# Platelet-derived growth factor receptor beta (PDGFRB) in Cavia porcellus

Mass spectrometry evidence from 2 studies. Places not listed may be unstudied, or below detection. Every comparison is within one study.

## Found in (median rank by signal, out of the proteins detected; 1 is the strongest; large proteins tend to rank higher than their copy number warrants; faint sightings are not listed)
choroid  no. 500 of 6700 (1 study)
sclera  no. 820 of 6100 (1 study)
cochlea  no. 890 of 1300 (1 study)
retina  no. 4300 of 6600 (1 study)